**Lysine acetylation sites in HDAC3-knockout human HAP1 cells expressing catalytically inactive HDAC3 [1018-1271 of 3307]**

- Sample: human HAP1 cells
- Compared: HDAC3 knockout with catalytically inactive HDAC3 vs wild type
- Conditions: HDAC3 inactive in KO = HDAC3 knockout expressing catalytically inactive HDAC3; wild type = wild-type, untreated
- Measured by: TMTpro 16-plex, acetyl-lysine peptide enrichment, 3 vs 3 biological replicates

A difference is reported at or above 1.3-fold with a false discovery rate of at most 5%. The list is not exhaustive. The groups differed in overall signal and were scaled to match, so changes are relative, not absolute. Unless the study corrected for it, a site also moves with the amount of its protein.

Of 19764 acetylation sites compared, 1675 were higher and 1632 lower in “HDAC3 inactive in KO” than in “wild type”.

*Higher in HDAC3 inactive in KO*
- Chromodomain-helicase-DNA-binding protein 7 (CHD7 K1962) [Q9P2D1] — 1.7x, 3/3 agree, q=0.01
- 7-dehydrocholesterol reductase (DHCR7 K88) [Q9UBM7] — 1.7x, 2/2 agree, q=0.02
- ATP-dependent RNA helicase DDX24 (DDX24 K21) [Q9GZR7] — 1.7x, 2/2 agree, q=0.03
- RecQ-like DNA helicase BLM (BLM K1068) [P54132] — 1.7x, 2/2 agree, q=0.02
- Pre-mRNA-processing-splicing factor 8 (PRPF8 K1294) [Q6P2Q9] — 1.7x, 3/3 agree, q=0.008
- Guanine nucleotide-binding protein-like 3 (GNL3 K57) [Q9BVP2] — 1.7x, 2/2 agree, q=0.03
- Heterogeneous nuclear ribonucleoprotein L (HNRNPL K411) [P14866] — 1.7x, 3/3 agree, q=0.01
- Histone-lysine N-methyltransferase, H3 lysine-36 specific (NSD1 K2506) [Q96L73] — 1.7x, 2/2 agree, q=0.04
- Ribosome biogenesis protein BMS1 homolog (BMS1 K1028) [Q14692] — 1.7x, 3/3 agree, q=0.008
- Spliceosome RNA helicase DDX39B (DDX39B K32) [Q13838] — 1.7x, 3/3 agree, q=0.02
- Nucleolar protein 16 (NOP16 K151) [Q9Y3C1] — 1.7x, 3/3 agree, q=0.03
- Phosphoserine aminotransferase (PSAT1 K323) [Q9Y617] — 1.7x, 2/2 agree, q=0.03
- Centromere protein F (CENPF K1983) [P49454] — 1.7x, 2/2 agree, q=0.04
- Aurora kinase B (AURKB K168) [Q96GD4] — 1.7x, 3/3 agree, q=0.008
- Transcriptional activator GLI3 (GLI3 K773) [P10071] — 1.7x, 2/2 agree, q=0.05
- Heterogeneous nuclear ribonucleoprotein U (HNRNPU K814) [Q00839] — 1.7x, 2/2 agree, q=0.02
- Cysteine and glycine-rich protein 2 (CSRP2 K108) [Q16527] — 1.7x, 2/2 agree, q=0.02
- Transcription initiation factor TFIID subunit 1 (TAF1 K1556) [P21675] — 1.7x, 2/2 agree, q=0.03
- Cleavage and polyadenylation specificity factor subunit 2 (CPSF2 K680) [Q9P2I0] — 1.7x, 2/2 agree, q=0.05
- Cleavage stimulation factor subunit 3 (CSTF3 K547) [Q12996] — 1.7x, 3/3 agree, q=0.02
- Transcriptional enhancer factor TEF-4 (TEAD2 K118) [Q15562] — 1.7x, 3/3 agree, q=0.01
- Gelsolin (GSN K675) [P06396] — 1.7x, 3/3 agree, q=0.01
- Cell division control protein 6 homolog (CDC6 K193) [Q99741] — 1.7x, 3/3 agree, q=0.02
- AT-rich interactive domain-containing protein 1A (ARID1A K2033) [O14497] — 1.7x, 2/2 agree, q=0.03
- Core histone macro-H2A.2 (MACROH2A2 K246) [Q9P0M6] — 1.7x, 3/3 agree, q=0.007
- U5 small nuclear ribonucleoprotein 40 kDa protein (SNRNP40 K299) [Q96DI7] — 1.7x, 2/2 agree, q=0.03
- C2 calcium-dependent domain-containing protein 4C (C2CD4C K95) [Q8TF44] — 1.7x, 2/2 agree, q=0.02
- Kinesin-like protein KIFC1 (KIFC1 K151) [Q9BW19] — 1.7x, 2/2 agree, q=0.02
- Protein RRP5 homolog (PDCD11 K1467) [Q14690] — 1.7x, 3/3 agree, q=0.01
- Zinc finger protein 217 (ZNF217 K373) [O75362] — 1.7x, 2/2 agree, q=0.04
- AT-rich interactive domain-containing protein 3A (ARID3A K291) [Q99856] — 1.7x, 3/3 agree, q=0.008
- Prostaglandin reductase 1 (PTGR1 K204) [Q14914] — 1.7x, 2/2 agree, q=0.02
- Heterogeneous nuclear ribonucleoprotein L (HNRNPL K455) [P14866] — 1.7x, 3/3 agree, q=0.02
- KH domain-containing, RNA-binding, signal transduction-associated protein 1 (KHDRBS1 K175) [Q07666] — 1.7x, 3/3 agree, q=0.03
- ATPase inhibitor, mitochondrial (ATP5IF1 K82) [Q9UII2] — 1.7x, 3/3 agree, q=0.02
- NEDD4-binding protein 2 (N4BP2 K867) [Q86UW6] — 1.7x, 3/3 agree, q=0.01
- E3 SUMO-protein ligase RanBP2 (RANBP2 K28) [P49792] — 1.7x, 3/3 agree, q=0.02
- CCR4-NOT transcription complex subunit 1 (CNOT1 K1063) [A5YKK6] — 1.7x, 3/3 agree, q=0.02
- Aurora kinase A (AURKA K401) [O14965] — 1.7x, 2/2 agree, q=0.05
- Heterogeneous nuclear ribonucleoprotein D-like (HNRNPDL K137) [O14979] — 1.7x, 3/3 agree, q=0.03
- Protein disulfide-isomerase A4 (PDIA4 K211) [P13667] — 1.7x, 3/3 agree, q=0.03
- Kelch repeat and BTB domain-containing protein 8 (KBTBD8 K178) [Q8NFY9] — 1.7x, 3/3 agree, q=0.02
- Probable RNA-binding protein 19 (RBM19 K43) [Q9Y4C8] — 1.7x, 2/2 agree, q=0.02
- Probable ATP-dependent RNA helicase DDX52 (DDX52 K131) [Q9Y2R4] — 1.7x, 3/3 agree, q=0.01
- Forkhead box protein K1 (FOXK1 K347) [P85037] — 1.7x, 3/3 agree, q=0.009
- Telomere-associated protein RIF1 (RIF1 K1300) [Q5UIP0] — 1.7x, 3/3 agree, q=0.01
- RecQ-mediated genome instability protein 1 (RMI1 K453) [Q9H9A7] — 1.6x, 2/2 agree, q=0.02
- Chromatin remodeling regulator CECR2 (CECR2 K1037) [Q9BXF3] — 1.6x, 3/3 agree, q=0.03
- Zinc finger protein 551 (ZNF551 K314) [Q7Z340] — 1.6x, 2/2 agree, q=0.02
- Long-chain-fatty-acid--CoA ligase 4 (ACSL4 K401) [O60488] — 1.6x, 2/2 agree, q=0.02
- RB1-inducible coiled-coil protein 1 (RB1CC1 K1353) [Q8TDY2] — 1.6x, 2/2 agree, q=0.04
- Zinc finger MYM-type protein 2 (ZMYM2 K713) [Q9UBW7] — 1.6x, 2/2 agree, q=0.03
- Zinc finger protein 597 (ZNF597 K280) [Q96LX8] — 1.6x, 2/2 agree, q=0.02
- Transcription intermediary factor 1-alpha (TRIM24 K232) [O15164] — 1.6x, 3/3 agree, q=0.02
- Nucleolar and coiled-body phosphoprotein 1 (NOLC1 K347) [Q14978] — 1.6x, 3/3 agree, q=0.01
- Pogo transposable element with ZNF domain (POGZ K801) [Q7Z3K3] — 1.6x, 2/2 agree, q=0.02
- U2 small nuclear ribonucleoprotein auxiliary factor 35 kDa subunit-related protein 2 (ZRSR2 K177) [Q15696] — 1.6x, 3/3 agree, q=0.01
- RRP12-like protein (RRP12 K265) [Q5JTH9] — 1.6x, 3/3 agree, q=0.008
- ADP/ATP translocase 1 (SLC25A4 K23) [P12235] — 1.6x, 2/2 agree, q=0.03
- Tight junction protein 2 (TJP2 K1113) [Q9UDY2] — 1.6x, 3/3 agree, q=0.01
- SWI/SNF-related matrix-associated actin-dependent regulator of chromatin subfamily D member 1 (SMARCD1 K223) [Q96GM5] — 1.6x, 3/3 agree, q=0.01
- Protein MAK16 homolog (MAK16 K265) [Q9BXY0] — 1.6x, 3/3 agree, q=0.01
- Protein SON (SON K288) [P18583] — 1.6x, 3/3 agree, q=0.03
- Centromere protein F (CENPF K1158) [P49454] — 1.6x, 3/3 agree, q=0.01
- Ubiquitin carboxyl-terminal hydrolase (USP11 K775) [P51784] — 1.6x, 2/2 agree, q=0.02
- Nuclear receptor corepressor 2 (NCOR2 K1535) [Q9Y618] — 1.6x, 2/2 agree, q=0.05
- Holliday junction recognition protein (HJURP K590) [Q8NCD3] — 1.6x, 3/3 agree, q=0.008
- GTP-binding protein 4 (GTPBP4 K52) [Q9BZE4] — 1.6x, 2/2 agree, q=0.02
- Zinc finger MYM-type protein 3 (ZMYM3 K357) [Q14202] — 1.6x, 2/2 agree, q=0.04
- Ubiquitin-associated protein 2-like (UBAP2L K1071) [Q14157] — 1.6x, 3/3 agree, q=0.01
- U3 small nucleolar RNA-interacting protein 2 (RRP9 K78) [O43818] — 1.6x, 2/2 agree, q=0.03
- CCAAT/enhancer-binding protein zeta (CEBPZ K206) [Q03701] — 1.6x, 3/3 agree, q=0.009
- Probable ATP-dependent RNA helicase DDX52 (DDX52 K521) [Q9Y2R4] — 1.6x, 2/2 agree, q=0.03
- CCAAT/enhancer-binding protein zeta (CEBPZ K717) [Q03701] — 1.6x, 2/2 agree, q=0.03
- Nucleolar protein 58 (NOP58 K210) [Q9Y2X3] — 1.6x, 2/2 agree, q=0.04
- NEDD4-binding protein 2 (N4BP2 K809) [Q86UW6] — 1.6x, 2/2 agree, q=0.03
- Nucleolin (NCL K95) [P19338] — 1.6x, 3/3 agree, q=0.02
- MYND-type zinc finger-containing chromatin reader ZMYND8 (ZMYND8 K113) [Q9ULU4] — 1.6x, 3/3 agree, q=0.02
- Calnexin (CANX K398) [P27824] — 1.6x, 3/3 agree, q=0.02
- Prenylcysteine oxidase 1 (PCYOX1 K284) [Q9UHG3] — 1.6x, 3/3 agree, q=0.01
- Protein PRRC2C (PRRC2C K2838) [Q9Y520] — 1.6x, 2/2 agree, q=0.05
- Myb-binding protein 1A (MYBBP1A K125) [Q9BQG0] — 1.6x, 2/2 agree, q=0.03
- Ubinuclein-2 (UBN2 K976) [Q6ZU65] — 1.6x, 3/3 agree, q=0.04
- RNA-binding protein 6 (RBM6 K840) [P78332] — 1.6x, 2/2 agree, q=0.03
- AT-rich interactive domain-containing protein 1A (ARID1A K25) [O14497] — 1.6x, 3/3 agree, q=0.02
- RNA cytidine acetyltransferase (NAT10 K256) [Q9H0A0] — 1.6x, 3/3 agree, q=0.01
- Probable ATP-dependent RNA helicase DDX17 (DDX17 K109) [Q92841] — 1.6x, 3/3 agree, q=0.01
- WD repeat-containing protein 75 (WDR75 K466) [Q8IWA0] — 1.6x, 3/3 agree, q=0.02
- Structural maintenance of chromosomes protein 5 (SMC5 K714) [Q8IY18] — 1.6x, 3/3 agree, q=0.01
- Ribosomal L1 domain-containing protein 1 (RSL1D1 K448) [O76021] — 1.6x, 3/3 agree, q=0.02
- Ribosome-binding protein 1 (RRBP1 K230) [Q9P2E9] — 1.6x, 3/3 agree, q=0.02
- RNA-binding protein Nova-2 (NOVA2 K23) [Q9UNW9] — 1.6x, 2/2 agree, q=0.03
- PDZ and LIM domain protein 7 (PDLIM7 K287) [Q9NR12] — 1.6x, 3/3 agree, q=0.02
- RNA-binding protein 14 (RBM14 K164) [Q96PK6] — 1.6x, 3/3 agree, q=0.02
- Putative hydrolase DDAH2 (DDAH2 K51) [O95865] — 1.6x, 3/3 agree, q=0.01
- Nucleolar protein 58 (NOP58 K457) [Q9Y2X3] — 1.6x, 3/3 agree, q=0.02
- Ribosome-binding protein 1 (RRBP1 K528) [Q9P2E9] — 1.6x, 3/3 agree, q=0.02
- Probable global transcription activator SNF2L1 (SMARCA1 K443) [P28370] — 1.6x, 3/3 agree, q=0.02
- Thioredoxin domain-containing protein 5 (TXNDC5 K390) [Q8NBS9] — 1.6x, 3/3 agree, q=0.03
- Centromere protein F (CENPF K510) [P49454] — 1.6x, 2/2 agree, q=0.02
- Probable E3 ubiquitin-protein ligase IRF2BPL (IRF2BPL K458) [Q9H1B7] — 1.6x, 3/3 agree, q=0.008
- Nuclear pore complex protein Nup153 (NUP153 K702) [P49790] — 1.6x, 2/2 agree, q=0.04
- E3 SUMO-protein ligase RanBP2 (RANBP2 K1522) [P49792] — 1.6x, 3/3 agree, q=0.01
- Centromere protein F (CENPF K1876) [P49454] — 1.6x, 2/2 agree, q=0.03
- Cysteine and glycine-rich protein 1 (CSRP1 K131) [P21291] — 1.6x, 3/3 agree, q=0.009
- 26S proteasome non-ATPase regulatory subunit 3 (PSMD3 K14) [O43242] — 1.6x, 3/3 agree, q=0.009
- Protein AF-10 (MLLT10 K159) [P55197] — 1.6x, 2/2 agree, q=0.03
- U2 snRNP-associated SURP motif-containing protein (U2SURP K760) [O15042] — 1.6x, 3/3 agree, q=0.01
- Arginine/serine-rich protein PNISR (PNISR K431) [Q8TF01] — 1.6x, 2/2 agree, q=0.03
- U2 snRNP-associated SURP motif-containing protein (U2SURP K755) [O15042] — 1.6x, 3/3 agree, q=0.02
- Bromodomain-containing protein 4 (BRD4 K694) [O60885] — 1.6x, 3/3 agree, q=0.03
- Nck-associated protein 1 (NCKAP1 K1075) [Q9Y2A7] — 1.6x, 2/2 agree, q=0.02
- E3 SUMO-protein ligase RanBP2 (RANBP2 K1585) [P49792] — 1.6x, 3/3 agree, q=0.02
- Phosphoenolpyruvate carboxykinase [GTP], mitochondrial (PCK2 K88) [Q16822] — 1.6x, 3/3 agree, q=0.03
- Protein SDA1 homolog (SDAD1 K151) [Q9NVU7] — 1.6x, 3/3 agree, q=0.009
- Scaffold attachment factor B2 (SAFB2 K91) [Q14151] — 1.6x, 3/3 agree, q=0.05
- HEAT repeat-containing protein 1 (HEATR1 K385) [Q9H583] — 1.6x, 2/2 agree, q=0.02
- U2 snRNP-associated SURP motif-containing protein (U2SURP K159) [O15042] — 1.6x, 2/2 agree, q=0.04
- Histone-lysine N-methyltransferase, H3 lysine-36 specific (NSD1 K1480) [Q96L73] — 1.6x, 3/3 agree, q=0.02
- Palladin (PALLD K659) [Q8WX93] — 1.6x, 2/2 agree, q=0.02
- Coatomer subunit alpha (COPA K825) [P53621] — 1.6x, 2/2 agree, q=0.05
- Probable RNA-binding protein 19 (RBM19 K763) [Q9Y4C8] — 1.6x, 3/3 agree, q=0.01
- Zinc finger protein 516 (ZNF516 K60) [Q92618] — 1.6x, 2/2 agree, q=0.03
- Centromere protein F (CENPF K1229) [P49454] — 1.6x, 2/2 agree, q=0.03
- BRCA1-A complex subunit RAP80 (UIMC1 K559) [Q96RL1] — 1.6x, 2/2 agree, q=0.03
- DNA topoisomerase 2-alpha (TOP2A K971) [P11388] — 1.6x, 3/3 agree, q=0.01
- Ribosomal L1 domain-containing protein 1 (RSL1D1 K140) [O76021] — 1.6x, 3/3 agree, q=0.01

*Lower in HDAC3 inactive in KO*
- Bifunctional glutamate/proline--tRNA ligase (EPRS1 K1143) [P07814] — 1.6x, 2/2 agree, q=0.03
- Fragile X messenger ribonucleoprotein 1 (FMR1 K128) [Q06787] — 1.6x, 3/3 agree, q=0.02
- 2-oxoadipate dehydrogenase complex component E1 (DHTKD1 K881) [Q96HY7] — 1.6x, 2/2 agree, q=0.04
- ATP-dependent 6-phosphofructokinase, platelet type (PFKP K574) [Q01813] — 1.6x, 2/2 agree, q=0.02
- Peptidyl-prolyl cis-trans isomerase FKBP4 (FKBP4 K76) [Q02790] — 1.6x, 3/3 agree, q=0.01
- C-1-tetrahydrofolate synthase, cytoplasmic (MTHFD1 K364) [P11586] — 1.6x, 3/3 agree, q=0.02
- Transferrin receptor protein 1 (TFRC K128) [P02786] — 1.6x, 3/3 agree, q=0.01
- Unconventional myosin-X (MYO10 K1767) [Q9HD67] — 1.6x, 2/2 agree, q=0.04
- ATP-dependent RNA helicase DHX29 (DHX29 K513) [Q7Z478] — 1.6x, 2/2 agree, q=0.04
- AF4/FMR2 family member 2 (AFF2 K960) [P51816] — 1.6x, 3/3 agree, q=0.04
- Spectrin alpha chain, non-erythrocytic 1 (SPTAN1 K1650) [Q13813] — 1.6x, 3/3 agree, q=0.02
- Fructose-bisphosphate aldolase A (ALDOA K99) [P04075] — 1.6x, 3/3 agree, q=0.02
- Ribonucleoside-diphosphate reductase large subunit (RRM1 K465) [P23921] — 1.6x, 3/3 agree, q=0.02
- Malignant T-cell-amplified sequence 1 (MCTS1 K99) [Q9ULC4] — 1.6x, 3/3 agree, q=0.02
- Nucleoside diphosphate kinase B (NME2 K124) [P22392] — 1.6x, 3/3 agree, q=0.01
- Large ribosomal subunit protein uL23 (RPL23A K106) [P62750] — 1.6x, 3/3 agree, q=0.01
- Heat shock 70 kDa protein 4L (HSPA4L K422) [O95757] — 1.6x, 3/3 agree, q=0.01
- Spectrin alpha chain, non-erythrocytic 1 (SPTAN1 K2047) [Q13813] — 1.6x, 3/3 agree, q=0.009
- Beta-arrestin-2 (ARRB2 K158) [P32121] — 1.6x, 3/3 agree, q=0.01
- Arfaptin-1 (ARFIP1 K130) [P53367] — 1.6x, 2/2 agree, q=0.02
- Exosome complex component RRP4 (EXOSC2 K70) [Q13868] — 1.6x, 3/3 agree, q=0.01
- Inosine triphosphate pyrophosphatase (ITPA K9) [Q9BY32] — 1.6x, 3/3 agree, q=0.01
- Adenosine kinase (ADK K165) [P55263] — 1.6x, 2/2 agree, q=0.03
- S-adenosylmethionine synthase isoform type-2 (MAT2A K307) [P31153] — 1.6x, 2/2 agree, q=0.03
- L-lactate dehydrogenase A chain (LDHA K126) [P00338] — 1.6x, 3/3 agree, q=0.02
- Tubulin--tyrosine ligase-like protein 12 (TTLL12 K451) [Q14166] — 1.6x, 2/2 agree, q=0.02
- CTP synthase 2 (CTPS2 K353) [Q9NRF8] — 1.6x, 3/3 agree, q=0.01
- Signal recognition particle subunit SRP54 (SRP54 K432) [P61011] — 1.6x, 2/2 agree, q=0.04
- Thymidylate kinase (DTYMK K51) [P23919] — 1.6x, 3/3 agree, q=0.01
- Structural maintenance of chromosomes protein 2 (SMC2 K1025) [O95347] — 1.6x, 2/2 agree, q=0.02
- Sterol carrier protein 2 (SCP2 K341) [P22307] — 1.6x, 2/2 agree, q=0.03
- Dihydrofolate reductase (DHFR K64) [P00374] — 1.6x, 3/3 agree, q=0.01
- T-complex protein 1 subunit gamma (CCT3 K425) [P49368] — 1.6x, 3/3 agree, q=0.02
- Glucose-6-phosphate isomerase (GPI K89) [P06744] — 1.6x, 3/3 agree, q=0.01
- Constitutive coactivator of PPAR-gamma-like protein 2 (FAM120C K12) [Q9NX05] — 1.6x, 3/3 agree, q=0.02
- Coatomer subunit gamma-1 (COPG1 K24) [Q9Y678] — 1.6x, 2/2 agree, q=0.03
- Sorbitol dehydrogenase (SORD K134) [Q00796] — 1.6x, 3/3 agree, q=0.01
- Serine hydroxymethyltransferase, cytosolic (SHMT1 K98) [P34896] — 1.6x, 3/3 agree, q=0.03
- Elongator complex protein 1 (ELP1 K938) [O95163] — 1.6x, 3/3 agree, q=0.01
- (E3-independent) E2 ubiquitin-conjugating enzyme (UBE2O K136) [Q9C0C9] — 1.6x, 2/2 agree, q=0.02
- S-formylglutathione hydrolase (ESD K247) [P10768] — 1.6x, 3/3 agree, q=0.02
- F-actin-capping protein subunit alpha-1 (CAPZA1 K19) [P52907] — 1.6x, 3/3 agree, q=0.02
- Rab GDP dissociation inhibitor beta (GDI2 K418) [P50395] — 1.6x, 3/3 agree, q=0.02
- Prelamin-A/C (LMNA K265) [P02545] — 1.6x, 3/3 agree, q=0.02
- Phosphopentomutase (PGM2 K585) [Q96G03] — 1.6x, 3/3 agree, q=0.02
- Small ribosomal subunit protein uS13 (RPS18 K150) [P62269] — 1.6x, 3/3 agree, q=0.02
- Prefoldin subunit 6 (PFDN6 K8) [O15212] — 1.6x, 3/3 agree, q=0.01
- Ubiquitin carboxyl-terminal hydrolase 14 (USP14 K336) [P54578] — 1.6x, 3/3 agree, q=0.01
- Proteasome subunit alpha type-3 (PSMA3 K183) [P25788] — 1.6x, 2/2 agree, q=0.04
- ATP-citrate synthase (ACLY K331) [P53396] — 1.6x, 3/3 agree, q=0.01
- Delta(14)-sterol reductase LBR (LBR K147) [Q14739] — 1.6x, 2/2 agree, q=0.03
- Inorganic pyrophosphatase (PPA1 K213) [Q15181] — 1.6x, 2/2 agree, q=0.03
- Glycerol-3-phosphate phosphatase (PGP K80) [A6NDG6] — 1.6x, 3/3 agree, q=0.01
- Eukaryotic translation initiation factor 2A (EIF2A K40) [Q9BY44] — 1.6x, 3/3 agree, q=0.01
- Amidophosphoribosyltransferase (PPAT K423) [Q06203] — 1.6x, 3/3 agree, q=0.01
- Phosphopentomutase (PGM2 K512) [Q96G03] — 1.6x, 2/2 agree, q=0.03
- Transportin-2 (TNPO2 K34) [O14787] — 1.6x, 3/3 agree, q=0.01
- ATP-binding cassette sub-family E member 1 (ABCE1 K15) [P61221] — 1.6x, 3/3 agree, q=0.02
- Y-box-binding protein 1 (YBX1 K264) [P67809] — 1.6x, 3/3 agree, q=0.02
- Rabankyrin-5 (ANKFY1 K26) [Q9P2R3] — 1.6x, 3/3 agree, q=0.01
- Ribonucleoside-diphosphate reductase large subunit (RRM1 K88) [P23921] — 1.6x, 2/2 agree, q=0.03
- Large ribosomal subunit protein uL23 (RPL23A K134) [P62750] — 1.6x, 3/3 agree, q=0.01
- Serine/threonine-protein phosphatase 5 (PPP5C K40) [P53041] — 1.6x, 2/2 agree, q=0.03
- Structural maintenance of chromosomes protein 2 (SMC2 K431) [O95347] — 1.6x, 3/3 agree, q=0.01
- Isocitrate dehydrogenase [NADP] cytoplasmic (IDH1 K233) [O75874] — 1.6x, 3/3 agree, q=0.02
- Proteasome subunit alpha type-4 (PSMA4 K238) [P25789] — 1.6x, 3/3 agree, q=0.01
- Aminopeptidase B (RNPEP K188) [Q9H4A4] — 1.6x, 3/3 agree, q=0.02
- Serine/threonine-protein phosphatase 5 (PPP5C K32) [P53041] — 1.6x, 3/3 agree, q=0.02
- Peroxiredoxin-2 (PRDX2 K26) [P32119] — 1.6x, 3/3 agree, q=0.01
- Vacuolar protein sorting-associated protein VTA1 homolog (VTA1 K277) [Q9NP79] — 1.6x, 3/3 agree, q=0.01
- Inosine triphosphate pyrophosphatase (ITPA K18) [Q9BY32] — 1.6x, 3/3 agree, q=0.01
- Kinesin light chain 2 (KLC2 K318) [Q9H0B6] — 1.6x, 2/2 agree, q=0.04
- Centriolar coiled-coil protein of 110 kDa (CCP110 K10) [O43303] — 1.6x, 3/3 agree, q=0.01
- Aspartate aminotransferase, mitochondrial (GOT2 K234) [P00505] — 1.6x, 3/3 agree, q=0.02
- Cytoplasmic aconitate hydratase (ACO1 K20) [P21399] — 1.6x, 3/3 agree, q=0.02
- Eukaryotic translation initiation factor 4B (EIF4B K557) [P23588] — 1.6x, 2/2 agree, q=0.02
- Acetyl-CoA acetyltransferase, mitochondrial (ACAT1 K181) [P24752] — 1.6x, 3/3 agree, q=0.02
- Ubiquitin-conjugating enzyme E2 L3 (UBE2L3 K145) [P68036] — 1.6x, 3/3 agree, q=0.02
- tRNA-dihydrouridine(47) synthase [NAD(P)(+)]-like (DUS3L K52) [Q96G46] — 1.6x, 3/3 agree, q=0.02
- Unconventional myosin-X (MYO10 K1677) [Q9HD67] — 1.6x, 2/2 agree, q=0.02
- High mobility group protein B1 (HMGB1 K90) [P09429] — 1.6x, 3/3 agree, q=0.02
- Signal transducer and activator of transcription 3 (STAT3 K383) [P40763] — 1.6x, 2/2 agree, q=0.02
- Delta-1-pyrroline-5-carboxylate dehydrogenase, mitochondrial (ALDH4A1 K402) [P30038] — 1.6x, 2/2 agree, q=0.04
- Small ribosomal subunit protein RACK1 (RACK1 K172) [P63244] — 1.6x, 3/3 agree, q=0.02
- Peptidyl-prolyl cis-trans isomerase FKBP4 (FKBP4 K108) [Q02790] — 1.6x, 3/3 agree, q=0.01
- CDGSH iron-sulfur domain-containing protein 1 (CISD1 K79) [Q9NZ45] — 1.6x, 3/3 agree, q=0.02
- Moesin (MSN K262) [P26038] — 1.6x, 3/3 agree, q=0.05
- Glycogen phosphorylase, brain form (PYGB K370) [P11216] — 1.6x, 3/3 agree, q=0.02
- Inorganic pyrophosphatase (PPA1 K176) [Q15181] — 1.6x, 3/3 agree, q=0.02
- RuvB-like 1 (RUVBL1 K427) [Q9Y265] — 1.6x, 2/2 agree, q=0.05
- Pachytene checkpoint protein 2 homolog (TRIP13 K231) [Q15645] — 1.6x, 2/2 agree, q=0.03
- Bifunctional glutamate/proline--tRNA ligase (EPRS1 K1375) [P07814] — 1.6x, 3/3 agree, q=0.02
- UTP--glucose-1-phosphate uridylyltransferase (UGP2 K91) [Q16851] — 1.6x, 3/3 agree, q=0.01
- T-complex protein 1 subunit alpha (TCP1 K153) [P17987] — 1.6x, 3/3 agree, q=0.02
- Elongation factor 1-beta (EEF1B2 K60) [P24534] — 1.6x, 3/3 agree, q=0.02
- Centrosomal protein of 170 kDa (CEP170 K775) [Q5SW79] — 1.6x, 2/2 agree, q=0.05
- Carboxymethylenebutenolidase homolog (CMBL K227) [Q96DG6] — 1.6x, 3/3 agree, q=0.02
- Cystatin-B (CSTB K39) [P04080] — 1.6x, 3/3 agree, q=0.02
- Aspartate aminotransferase, cytoplasmic (GOT1 K166) [P17174] — 1.6x, 3/3 agree, q=0.01
- Tropomyosin alpha-1 chain (TPM1 K48) [P09493] — 1.6x, 3/3 agree, q=0.03
- Peptidyl-prolyl cis-trans isomerase FKBP4 (FKBP4 K222) [Q02790] — 1.6x, 3/3 agree, q=0.01
- Acyl-protein thioesterase 2 (LYPLA2 K53) [O95372] — 1.6x, 3/3 agree, q=0.01
- Fatty acid synthase (FASN K1142) [P49327] — 1.6x, 2/2 agree, q=0.05
- ATP-dependent 6-phosphofructokinase, platelet type (PFKP K736) [Q01813] — 1.6x, 3/3 agree, q=0.01
- Bifunctional UDP-N-acetylglucosamine 2-epimerase/N-acetylmannosamine kinase (GNE K385) [Q9Y223] — 1.6x, 3/3 agree, q=0.009
- Hepatoma-derived growth factor (HDGF K226) [P51858] — 1.6x, 2/2 agree, q=0.04
- Protein lin-7 homolog A (LIN7A K49) [O14910] — 1.6x, 3/3 agree, q=0.009
- Kinesin-1 heavy chain (KIF5B K685) [P33176] — 1.6x, 3/3 agree, q=0.01
- Threonine--tRNA ligase 1, cytoplasmic (TARS1 K26) [P26639] — 1.6x, 3/3 agree, q=0.01
- ARL14 effector protein (ARL14EP K169) [Q8N8R7] — 1.6x, 2/2 agree, q=0.03
- Small ribosomal subunit protein eS19 (RPS19 K122) [P39019] — 1.6x, 3/3 agree, q=0.01
- Peptidyl-prolyl cis-trans isomerase A (PPIA K118) [P62937] — 1.6x, 3/3 agree, q=0.04
- S-adenosylmethionine synthase isoform type-2 (MAT2A K53) [P31153] — 1.6x, 3/3 agree, q=0.02
- Septin-11 (SEPTIN11 K184) [Q9NVA2] — 1.6x, 2/2 agree, q=0.04
- Ribonucleoside-diphosphate reductase subunit M2 (RRM2 K364) [P31350] — 1.6x, 2/2 agree, q=0.03
- Dihydrofolate reductase (DHFR K99) [P00374] — 1.6x, 2/2 agree, q=0.05
- General transcription factor II-I (GTF2I K94) [P78347] — 1.6x, 2/2 agree, q=0.03
- T-complex protein 1 subunit beta (CCT2 K119) [P78371] — 1.6x, 3/3 agree, q=0.02
- C-1-tetrahydrofolate synthase, cytoplasmic (MTHFD1 K819) [P11586] — 1.6x, 2/2 agree, q=0.03
- Barrier-to-autointegration factor (BANF1 K18) [O75531] — 1.6x, 3/3 agree, q=0.01
- Glutamine--tRNA ligase (QARS1 K673) [P47897] — 1.6x, 3/3 agree, q=0.01
- Glypican-1 (GPC1 K347) [P35052] — 1.6x, 3/3 agree, q=0.01
- Ubiquitin carboxyl-terminal hydrolase 5 (USP5 K842) [P45974] — 1.6x, 3/3 agree, q=0.02
- Exosome complex component RRP4 (EXOSC2 K65) [Q13868] — 1.6x, 3/3 agree, q=0.04
- Dehydrogenase/reductase SDR family member 6 (BDH2 K151) [Q9BUT1] — 1.6x, 2/2 agree, q=0.04
- Bifunctional 3'-phosphoadenosine 5'-phosphosulfate synthase 1 (PAPSS1 K567) [O43252] — 1.6x, 2/2 agree, q=0.03
- Bifunctional phosphoribosylaminoimidazole carboxylase/phosphoribosylaminoimidazole succinocarboxamide synthetase (PAICS K261) [P22234] — 1.5x, 3/3 agree, q=0.01